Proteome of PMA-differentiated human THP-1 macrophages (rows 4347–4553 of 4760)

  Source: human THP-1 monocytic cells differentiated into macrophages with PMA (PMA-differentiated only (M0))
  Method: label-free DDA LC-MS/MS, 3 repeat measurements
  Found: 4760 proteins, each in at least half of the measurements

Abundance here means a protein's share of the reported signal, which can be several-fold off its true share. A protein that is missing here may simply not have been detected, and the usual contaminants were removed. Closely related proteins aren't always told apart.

| Rank | Gene | Accession | Name | Amount (ppm) | Found in |
| --- | --- | --- | --- | --- | --- |
| 4347 | ATP2C1 | P98194 | Calcium-transporting ATPase type 2C member 1 | 1.9 | 3/3 |
| 4348 | PYCR1 | P32322 | Pyrroline-5-carboxylate reductase 1, mitochondrial | 1.9 | 3/3 |
| 4349 | MYLK | Q15746 | Myosin light chain kinase, smooth muscle | 1.9 | 2/3 |
| 4350 | HSP90AA4P | Q58FG1 | Putative heat shock protein HSP 90-alpha A4 | 1.9 | 2/3 |
| 4351 | TRMT11 | Q7Z4G4 | tRNA (guanine(10)-N(2))-methyltransferase TRMT11 | 1.8 | 3/3 |
| 4352 | UBAC2 | Q8NBM4 | Ubiquitin-associated domain-containing protein 2 | 1.8 | 3/3 |
| 4353 | PLEKHF1 | Q96S99 | Pleckstrin homology domain-containing family F member 1 | 1.8 | 3/3 |
| 4354 | PBRM1 | Q86U86 | Protein polybromo-1 | 1.8 | 3/3 |
| 4355 | TAF2 | Q6P1X5 | Transcription initiation factor TFIID subunit 2 | 1.8 | 2/3 |
| 4356 | TBP | P20226 | TATA-box-binding protein | 1.8 | 3/3 |
| 4357 | ARRDC1 | Q8N5I2 | Arrestin domain-containing protein 1 | 1.8 | 3/3 |
| 4358 | ADD2 | P35612 | Beta-adducin | 1.8 | 3/3 |
| 4359 | RCL1 | Q9Y2P8 | RNA 3'-terminal phosphate cyclase-like protein | 1.8 | 3/3 |
| 4360 | ASF1B | Q9NVP2 | Histone chaperone ASF1B | 1.8 | 3/3 |
| 4361 | KANSL1 | Q7Z3B3 | KAT8 regulatory NSL complex subunit 1 | 1.8 | 2/3 |
| 4362 | SPEN | Q96T58 | Msx2-interacting protein | 1.8 | 2/3 |
| 4363 | RUNX3 | Q13761 | Runt-related transcription factor 3 | 1.8 | 3/3 |
| 4364 | ATG101 | Q9BSB4 | Autophagy-related protein 101 | 1.8 | 3/3 |
| 4365 | DENND1C | Q8IV53 | DENN domain-containing protein 1C | 1.8 | 3/3 |
| 4366 | NDUFAF2 | Q8N183 | NADH dehydrogenase [ubiquinone] 1 alpha subcomplex assembly factor 2 | 1.8 | 2/3 |
| 4367 | MOCS2 | O96007 | Molybdopterin synthase catalytic subunit | 1.8 | 3/3 |
| 4368 | RFX5 | P48382 | DNA-binding protein RFX5 | 1.8 | 3/3 |
| 4369 | EIF4ENIF1 | Q9NRA8 | Eukaryotic translation initiation factor 4E transporter | 1.8 | 3/3 |
| 4370 | SRCAP | Q6ZRS2 | Helicase SRCAP | 1.8 | 3/3 |
| 4371 | DHX37 | Q8IY37 | Probable ATP-dependent RNA helicase DHX37 | 1.8 | 3/3 |
| 4372 | ARID4B | Q4LE39 | AT-rich interactive domain-containing protein 4B | 1.8 | 3/3 |
| 4373 | ZC3HC1 | Q86WB0 | Zinc finger C3HC-type protein 1 | 1.8 | 3/3 |
| 4374 | MTHFS | P49914 | 5-formyltetrahydrofolate cyclo-ligase | 1.8 | 3/3 |
| 4375 | TOR1B | O14657 | Torsin-1B | 1.8 | 3/3 |
| 4376 | FDX1 | P10109 | Adrenodoxin, mitochondrial | 1.8 | 3/3 |
| 4377 | ACAD8 | Q9UKU7 | Isobutyryl-CoA dehydrogenase, mitochondrial | 1.8 | 2/3 |
| 4378 | CC2D1A | Q6P1N0 | Coiled-coil and C2 domain-containing protein 1A | 1.7 | 3/3 |
| 4379 | FBXO30 | Q8TB52 | F-box only protein 30 | 1.7 | 3/3 |
| 4380 | TSC2 | P49815 | Tuberin | 1.7 | 2/3 |
| 4381 | PHACTR4 | Q8IZ21 | Phosphatase and actin regulator 4 | 1.7 | 3/3 |
| 4382 | LPCAT3 | Q6P1A2 | Lysophospholipid acyltransferase 5 | 1.7 | 3/3 |
| 4383 | WDFY2 | Q96P53 | WD repeat and FYVE domain-containing protein 2 | 1.7 | 3/3 |
| 4384 | SPATA20 | Q8TB22 | Spermatogenesis-associated protein 20 | 1.7 | 3/3 |
| 4385 | ARHGEF40 | Q8TER5 | Rho guanine nucleotide exchange factor 40 | 1.7 | 3/3 |
| 4386 | YTHDF1 | Q9BYJ9 | YTH domain-containing family protein 1 | 1.7 | 2/3 |
| 4387 | OCIAD2 | Q56VL3 | OCIA domain-containing protein 2 | 1.7 | 3/3 |
| 4388 | TANGO2 | Q6ICL3 | Transport and Golgi organization protein 2 homolog | 1.7 | 3/3 |
| 4389 | STX11 | O75558 | Syntaxin-11 | 1.7 | 2/3 |
| 4390 | CYP20A1 | Q6UW02 | Cytochrome P450 20A1 | 1.7 | 3/3 |
| 4391 | RFX2 | P48378 | DNA-binding protein RFX2 | 1.7 | 3/3 |
| 4392 | PHC3 | Q8NDX5 | Polyhomeotic-like protein 3 | 1.7 | 2/3 |
| 4393 | GOLGA7 | Q7Z5G4 | Golgin subfamily A member 7 | 1.7 | 3/3 |
| 4394 | CHM | P24386 | Rab proteins geranylgeranyltransferase component A 1 | 1.7 | 3/3 |
| 4395 | DNAJA4 | Q8WW22 | DnaJ homolog subfamily A member 4 | 1.7 | 2/3 |
| 4396 | DTD1 | Q8TEA8 | D-aminoacyl-tRNA deacylase 1 | 1.7 | 3/3 |
| 4397 | USP9Y | O00507 | Ubiquitin carboxyl-terminal hydrolase 9Y | 1.7 | 2/3 |
| 4398 | SPRYD7 | Q5W111 | SPRY domain-containing protein 7 | 1.7 | 3/3 |
| 4399 | PIK3C2A | O00443 | Phosphatidylinositol 4-phosphate 3-kinase C2 domain-containing subunit alpha | 1.7 | 2/3 |
| 4400 | ANKRD13A | Q8IZ07 | Ankyrin repeat domain-containing protein 13A | 1.7 | 3/3 |
| 4401 | LMF2 | Q9BU23 | Lipase maturation factor 2 | 1.7 | 3/3 |
| 4402 | FBXL12 | Q9NXK8 | F-box/LRR-repeat protein 12 | 1.7 | 3/3 |
| 4403 | BRPF1 | P55201 | Peregrin | 1.7 | 3/3 |
| 4404 | FASTKD5 | Q7L8L6 | FAST kinase domain-containing protein 5, mitochondrial | 1.7 | 3/3 |
| 4405 | CD84 | Q9UIB8 | SLAM family member 5 | 1.7 | 2/3 |
| 4406 | AFG2B | Q9BVQ7 | ATPase family gene 2 protein homolog B | 1.7 | 3/3 |
| 4407 | OGFOD3 | Q6PK18 | 2-oxoglutarate and iron-dependent oxygenase domain-containing protein 3 | 1.7 | 3/3 |
| 4408 | CIZ1 | Q9ULV3 | Cip1-interacting zinc finger protein | 1.6 | 2/3 |
| 4409 | DESI1 | Q6ICB0 | Desumoylating isopeptidase 1 | 1.6 | 3/3 |
| 4410 | NBAS | A2RRP1 | NBAS subunit of NRZ tethering complex | 1.6 | 2/3 |
| 4411 | REEP4 | Q9H6H4 | Receptor expression-enhancing protein 4 | 1.6 | 3/3 |
| 4412 | INTS5 | Q6P9B9 | Integrator complex subunit 5 | 1.6 | 3/3 |
| 4413 | LCLAT1 | Q6UWP7 | Lysocardiolipin acyltransferase 1 | 1.6 | 2/3 |
| 4414 | RAI14 | Q9P0K7 | Ankycorbin | 1.6 | 3/3 |
| 4415 | WDR4 | P57081 | tRNA (guanine-N(7)-)-methyltransferase non-catalytic subunit WDR4 | 1.6 | 3/3 |
| 4416 | THG1L | Q9NWX6 | Probable tRNA(His) guanylyltransferase | 1.6 | 3/3 |
| 4417 | PIK3CG | P48736 | Phosphatidylinositol 4,5-bisphosphate 3-kinase catalytic subunit gamma isoform | 1.6 | 3/3 |
| 4418 | LRBA | P50851 | Lipopolysaccharide-responsive and beige-like anchor protein | 1.6 | 2/3 |
| 4419 | TMED1 | Q13445 | Transmembrane emp24 domain-containing protein 1 | 1.6 | 3/3 |
| 4420 | LDAH | Q9H6V9 | Lipid droplet-associated hydrolase | 1.6 | 3/3 |
| 4421 | NHEJ1 | Q9H9Q4 | Non-homologous end-joining factor 1 | 1.6 | 2/3 |
| 4422 | QRSL1 | Q9H0R6 | Glutamyl-tRNA(Gln) amidotransferase subunit A, mitochondrial | 1.6 | 3/3 |
| 4423 | TGFBI | Q15582 | Transforming growth factor-beta-induced protein ig-h3 | 1.6 | 3/3 |
| 4424 | TFCP2L1 | Q9NZI6 | Transcription factor CP2-like protein 1 | 1.6 | 3/3 |
| 4425 | MAP1B | P46821 | Microtubule-associated protein 1B | 1.6 | 2/3 |
| 4426 | RBM7 | Q9Y580 | RNA-binding protein 7 | 1.6 | 3/3 |
| 4427 | NFYA | P23511 | Nuclear transcription factor Y subunit alpha | 1.6 | 3/3 |
| 4428 | RASA4B | C9J798 | Ras GTPase-activating protein 4B | 1.6 | 2/3 |
| 4429 | YBX3 | P16989 | Y-box-binding protein 3 | 1.6 | 2/3 |
| 4430 | SBF1 | O95248 | Myotubularin-related protein 5 | 1.6 | 3/3 |
| 4431 | FAM20B | O75063 | Glycosaminoglycan xylosylkinase | 1.6 | 3/3 |
| 4432 | MFSD12 | Q6NUT3 | Major facilitator superfamily domain-containing protein 12 | 1.6 | 2/3 |
| 4433 | SERPINB9 | P50453 | Serpin B9 | 1.6 | 2/3 |
| 4434 | C11orf68 | Q9H3H3 | UPF0696 protein C11orf68 | 1.6 | 3/3 |
| 4435 | NHLRC3 | Q5JS37 | NHL repeat-containing protein 3 | 1.6 | 2/3 |
| 4436 | SPHK1 | Q9NYA1 | Sphingosine kinase 1 | 1.6 | 3/3 |
| 4437 | INTS6 | Q9UL03 | Integrator complex subunit 6 | 1.5 | 3/3 |
| 4438 | GTF3C4 | Q9UKN8 | General transcription factor 3C polypeptide 4 | 1.5 | 2/3 |
| 4439 | INSR | P06213 | Insulin receptor | 1.5 | 3/3 |
| 4440 | INTS11 | Q5TA45 | Integrator complex subunit 11 | 1.5 | 3/3 |
| 4441 | SCO1 | O75880 | Protein SCO1 homolog, mitochondrial | 1.5 | 3/3 |
| 4442 | NCDN | Q9UBB6 | Neurochondrin | 1.5 | 3/3 |
| 4443 | FTO | Q9C0B1 | Alpha-ketoglutarate-dependent dioxygenase FTO | 1.5 | 3/3 |
| 4444 | FHL3 | Q13643 | Four and a half LIM domains protein 3 | 1.5 | 3/3 |
| 4445 | NDOR1 | Q9UHB4 | NADPH-dependent diflavin oxidoreductase 1 | 1.5 | 3/3 |
| 4446 | ERGIC1 | Q969X5 | Endoplasmic reticulum-Golgi intermediate compartment protein 1 | 1.5 | 3/3 |
| 4447 | CCDC97 | Q96F63 | Coiled-coil domain-containing protein 97 | 1.5 | 3/3 |
| 4448 | YJU2 | Q9BW85 | Splicing factor YJU2 | 1.5 | 3/3 |
| 4449 | MYL9 | P24844 | Myosin regulatory light polypeptide 9 | 1.5 | 3/3 |
| 4450 | TAPT1 | Q6NXT6 | Transmembrane anterior posterior transformation protein 1 homolog | 1.5 | 3/3 |
| 4451 | CCNL1 | Q9UK58 | Cyclin-L1 | 1.5 | 3/3 |
| 4452 | FBXO7 | Q9Y3I1 | F-box only protein 7 | 1.5 | 3/3 |
| 4453 | EFR3A | Q14156 | Protein EFR3 homolog A | 1.5 | 3/3 |
| 4454 | KIAA0930 | Q6ICG6 | Uncharacterized protein KIAA0930 | 1.5 | 3/3 |
| 4455 | SLC26A6 | Q9BXS9 | Solute carrier family 26 member 6 | 1.5 | 2/3 |
| 4456 | DNASE1L1 | P49184 | Deoxyribonuclease-1-like 1 | 1.5 | 3/3 |
| 4457 | RCE1 | Q9Y256 | CAAX prenyl protease 2 | 1.5 | 3/3 |
| 4458 | FOXO3 | O43524 | Forkhead box protein O3 | 1.5 | 2/3 |
| 4459 | MAN2B2 | Q9Y2E5 | Epididymis-specific alpha-mannosidase | 1.5 | 2/3 |
| 4460 | TMEM11 | P17152 | Transmembrane protein 11, mitochondrial | 1.5 | 3/3 |
| 4461 | MLST8 | Q9BVC4 | Target of rapamycin complex subunit LST8 | 1.5 | 3/3 |
| 4462 | MTM1 | Q13496 | Myotubularin | 1.5 | 3/3 |
| 4463 | TGFBR1 | P36897 | TGF-beta receptor type-1 | 1.5 | 3/3 |
| 4464 | GCFC2 | P16383 | Intron Large complex component GCFC2 | 1.5 | 3/3 |
| 4465 | ARHGEF11 | O15085 | Rho guanine nucleotide exchange factor 11 | 1.4 | 3/3 |
| 4466 | CCNY | Q8ND76 | Cyclin-Y | 1.4 | 3/3 |
| 4467 | TTC38 | Q5R3I4 | Tetratricopeptide repeat protein 38 | 1.4 | 3/3 |
| 4468 | PSME4 | Q14997 | Proteasome activator complex subunit 4 | 1.4 | 2/3 |
| 4469 | OPA3 | Q9H6K4 | Optic atrophy 3 protein | 1.4 | 2/3 |
| 4470 | KIF4A | O95239 | Chromosome-associated kinesin KIF4A | 1.4 | 3/3 |
| 4471 | MORC2 | Q9Y6X9 | ATPase MORC2 | 1.4 | 3/3 |
| 4472 | GSK3B | P49841 | Glycogen synthase kinase-3 beta | 1.4 | 3/3 |
| 4473 | FBXO6 | Q9NRD1 | F-box only protein 6 | 1.4 | 3/3 |
| 4474 | HSD11B1 | P28845 | 11-beta-hydroxysteroid dehydrogenase 1 | 1.4 | 3/3 |
| 4475 | FAHD2A | Q96GK7 | Oxaloacetate tautomerase FAHD2A, mitochondrial | 1.4 | 3/3 |
| 4476 | VHL | P40337 | von Hippel-Lindau disease tumor suppressor | 1.4 | 3/3 |
| 4477 | HMG20A | Q9NP66 | High mobility group protein 20A | 1.4 | 3/3 |
| 4478 | VMP1 | Q96GC9 | Vacuole membrane protein 1 | 1.4 | 2/3 |
| 4479 | SLC20A1 | Q8WUM9 | Sodium-dependent phosphate transporter 1 | 1.4 | 2/3 |
| 4480 | HPDL | Q96IR7 | 4-hydroxyphenylpyruvate dioxygenase-like protein | 1.4 | 3/3 |
| 4481 | TRAPPC10 | P48553 | Trafficking protein particle complex subunit 10 | 1.4 | 2/3 |
| 4482 | INTS7 | Q9NVH2 | Integrator complex subunit 7 | 1.4 | 3/3 |
| 4483 | PAXBP1 | Q9Y5B6 | PAX3- and PAX7-binding protein 1 | 1.4 | 2/3 |
| 4484 | P4HA2 | O15460 | Prolyl 4-hydroxylase subunit alpha-2 | 1.4 | 2/3 |
| 4485 | RDH10 | Q8IZV5 | Retinol dehydrogenase 10 | 1.4 | 2/3 |
| 4486 | CHD8 | Q9HCK8 | Chromodomain-helicase-DNA-binding protein 8 | 1.4 | 2/3 |
| 4487 | RSRC1 | Q96IZ7 | Serine/Arginine-related protein 53 | 1.4 | 2/3 |
| 4488 | CDC42BPB | Q9Y5S2 | Serine/threonine-protein kinase MRCK beta | 1.4 | 3/3 |
| 4489 | HAX1 | O00165 | HCLS1-associated protein X-1 | 1.4 | 3/3 |
| 4490 | FAM120B | Q96EK7 | Constitutive coactivator of peroxisome proliferator-activated receptor gamma | 1.4 | 3/3 |
| 4491 | SESN2 | P58004 | Sestrin-2 | 1.4 | 3/3 |
| 4492 | OTUD7B | Q6GQQ9 | OTU domain-containing protein 7B | 1.3 | 3/3 |
| 4493 | NF2 | P35240 | Merlin | 1.3 | 3/3 |
| 4494 | ANKRD27 | Q96NW4 | Ankyrin repeat domain-containing protein 27 | 1.3 | 2/3 |
| 4495 | TSPAN14 | Q8NG11 | Tetraspanin-14 | 1.3 | 3/3 |
| 4496 | SAP130 | Q9H0E3 | Histone deacetylase complex subunit SAP130 | 1.3 | 3/3 |
| 4497 | POFUT2 | Q9Y2G5 | GDP-fucose protein O-fucosyltransferase 2 | 1.3 | 3/3 |
| 4498 | RETREG2 | Q8NC44 | Reticulophagy regulator 2 | 1.3 | 2/3 |
| 4499 | HECTD3 | Q5T447 | E3 ubiquitin-protein ligase HECTD3 | 1.3 | 2/3 |
| 4500 | UTP20 | O75691 | Small subunit processome component 20 homolog | 1.3 | 2/3 |
| 4501 | TMEM120A | Q9BXJ8 | Transmembrane protein 120A | 1.3 | 3/3 |
| 4502 | UBAC1 | Q9BSL1 | Ubiquitin-associated domain-containing protein 1 | 1.3 | 3/3 |
| 4503 | LENG8 | Q96PV6 | Leukocyte receptor cluster member 8 | 1.3 | 3/3 |
| 4504 | MKNK1 | Q9BUB5 | MAP kinase-interacting serine/threonine-protein kinase 1 | 1.3 | 3/3 |
| 4505 | WASHC3 | Q9Y3C0 | WASH complex subunit 3 | 1.3 | 3/3 |
| 4506 | ANKRD54 | Q6NXT1 | Ankyrin repeat domain-containing protein 54 | 1.3 | 3/3 |
| 4507 | CDK4 | P11802 | Cyclin-dependent kinase 4 | 1.3 | 3/3 |
| 4508 | CDK17 | Q00537 | Cyclin-dependent kinase 17 | 1.3 | 2/3 |
| 4509 | ORC5 | O43913 | Origin recognition complex subunit 5 | 1.3 | 3/3 |
| 4510 | MAU2 | Q9Y6X3 | MAU2 chromatid cohesion factor homolog | 1.3 | 3/3 |
| 4511 | CSF1 | P09603 | Macrophage colony-stimulating factor 1 | 1.3 | 3/3 |
| 4512 | PINLYP | A6NC86 | phospholipase A2 inhibitor and Ly6/PLAUR domain-containing protein | 1.3 | 3/3 |
| 4513 | MAN2C1 | Q9NTJ4 | Alpha-mannosidase 2C1 | 1.3 | 3/3 |
| 4514 | CPQ | Q9Y646 | Carboxypeptidase Q | 1.3 | 3/3 |
| 4515 | CSF1R | P07333 | Macrophage colony-stimulating factor 1 receptor | 1.3 | 3/3 |
| 4516 | KIFC1 | Q9BW19 | Kinesin-like protein KIFC1 | 1.2 | 3/3 |
| 4517 | NFATC2IP | Q8NCF5 | NFATC2-interacting protein | 1.2 | 3/3 |
| 4518 | TSC22D2 | O75157 | TSC22 domain family protein 2 | 1.2 | 3/3 |
| 4519 | BUD13 | Q9BRD0 | BUD13 homolog | 1.2 | 2/3 |
| 4520 | CDS2 | O95674 | Phosphatidate cytidylyltransferase 2 | 1.2 | 3/3 |
| 4521 | PPAT | Q06203 | Amidophosphoribosyltransferase | 1.2 | 3/3 |
| 4522 | SNIP1 | Q8TAD8 | Smad nuclear-interacting protein 1 | 1.2 | 3/3 |
| 4523 | ALDH3A2 | P51648 | Aldehyde dehydrogenase family 3 member A2 | 1.2 | 3/3 |
| 4524 | AP4B1 | Q9Y6B7 | AP-4 complex subunit beta-1 | 1.2 | 3/3 |
| 4525 | DDX51 | Q8N8A6 | ATP-dependent RNA helicase DDX51 | 1.2 | 3/3 |
| 4526 | NEDD4 | P46934 | E3 ubiquitin-protein ligase NEDD4 | 1.2 | 3/3 |
| 4527 | PTPRK | Q15262 | Receptor-type tyrosine-protein phosphatase kappa | 1.2 | 3/3 |
| 4528 | NCAPH2 | Q6IBW4 | Condensin-2 complex subunit H2 | 1.2 | 3/3 |
| 4529 | BSDC1 | Q9NW68 | BSD domain-containing protein 1 | 1.2 | 3/3 |
| 4530 | NSD3 | Q9BZ95 | Histone-lysine N-methyltransferase NSD3 | 1.2 | 3/3 |
| 4531 | NCKAP1 | Q9Y2A7 | Nck-associated protein 1 | 1.2 | 3/3 |
| 4532 | PRAG1 | Q86YV5 | Inactive tyrosine-protein kinase PRAG1 | 1.2 | 3/3 |
| 4533 | ING5 | Q8WYH8 | Inhibitor of growth protein 5 | 1.2 | 3/3 |
| 4534 | ERAL1 | O75616 | GTPase Era, mitochondrial | 1.2 | 2/3 |
| 4535 | CHEK2 | O96017 | Serine/threonine-protein kinase Chk2 | 1.2 | 2/3 |
| 4536 | TTI2 | Q6NXR4 | TELO2-interacting protein 2 | 1.2 | 3/3 |
| 4537 | JAK1 | P23458 | Tyrosine-protein kinase JAK1 | 1.2 | 3/3 |
| 4538 | SNX4 | O95219 | Sorting nexin-4 | 1.2 | 3/3 |
| 4539 | LCMT1 | Q9UIC8 | Leucine carboxyl methyltransferase 1 | 1.2 | 3/3 |
| 4540 | GTPBP2 | Q9BX10 | GTP-binding protein 2 | 1.2 | 2/3 |
| 4541 | WDHD1 | O75717 | WD repeat and HMG-box DNA-binding protein 1 | 1.2 | 3/3 |
| 4542 | CXCL8 | P10145 | Interleukin-8 | 1.2 | 2/3 |
| 4543 | EHD2 | Q9NZN4 | EH domain-containing protein 2 | 1.2 | 3/3 |
| 4544 | ZC3H7B | Q9UGR2 | Zinc finger CCCH domain-containing protein 7B | 1.2 | 3/3 |
| 4545 | STRBP | Q96SI9 | Spermatid perinuclear RNA-binding protein | 1.2 | 3/3 |
| 4546 | CALCOCO2 | Q13137 | Calcium-binding and coiled-coil domain-containing protein 2 | 1.2 | 3/3 |
| 4547 | OCRL | Q01968 | Inositol polyphosphate 5-phosphatase OCRL | 1.2 | 2/3 |
| 4548 | FMNL3 | Q8IVF7 | Formin-like protein 3 | 1.2 | 2/3 |
| 4549 | TRRAP | Q9Y4A5 | Transformation/transcription domain-associated protein | 1.2 | 3/3 |
| 4550 | OGA | O60502 | Protein O-GlcNAcase | 1.2 | 3/3 |
| 4551 | XPO6 | Q96QU8 | Exportin-6 | 1.2 | 3/3 |
| 4552 | NOMO1 | Q15155 | BOS complex subunit NOMO1 | 1.2 | 2/3 |
| 4553 | FYCO1 | Q9BQS8 | FYVE and coiled-coil domain-containing protein 1 | 1.2 | 2/3 |